Mus musculus Membrane-bound transcription factor site-1 protease (Mbtps1)

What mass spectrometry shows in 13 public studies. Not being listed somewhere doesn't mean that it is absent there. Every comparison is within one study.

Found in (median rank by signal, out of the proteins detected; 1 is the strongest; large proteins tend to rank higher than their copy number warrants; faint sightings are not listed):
MIN6 cells | rank 3600 of 8300 (1 study)
blood myeloid cells | rank 3600 of 6000 (1 study)
podocytes | rank 5000 of 7400 (1 study)
embryonic fibroblasts | rank 5600 of 8500 (2 studies, 5400 to 5800)
brain | rank 6900 of 11000 (1 study)

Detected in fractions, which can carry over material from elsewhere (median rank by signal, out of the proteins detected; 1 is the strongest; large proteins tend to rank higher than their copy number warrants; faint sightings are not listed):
pancreatic cancer cells, culture medium | rank 180 of 2800 (1 study)
8661 pancreatic cancer cells, culture medium | rank 490 of 2600 (1 study)
SCLC cells, extracellular vesicles | rank 500 of 2300 (1 study)
reprogrammed hepatocytes, culture medium | rank 480 of 1700 (1 study)

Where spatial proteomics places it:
endoplasmic reticulum and golgi apparatus | E14TG2a cells

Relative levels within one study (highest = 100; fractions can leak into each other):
fractions of 4T1 cells: small extracellular vesicles 100, motile vesicles 35, 2800 g pellet 15, blebbisomes 12, down to large extracellular vesicles 7

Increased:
CD3/CD28 activation for 48 h vs non-stimulated, empty vector, in primary CD4+ T cells from mice transduced with an empty vector: 1.8x (n=4)

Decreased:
BB94 vs DMSO, in conditioned medium of cultured pancreatic cancer cells derived from KPCP mouse tumors: 1.6x (n=3)

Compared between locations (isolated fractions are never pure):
MoVes vs small EVs, in extracellular vesicles from mouse 4T1 breast cancer cells: 2.5x lower (n=3)
MoVes vs large EVs, in extracellular vesicles from mouse 4T1 breast cancer cells: 4.2x higher (n=3)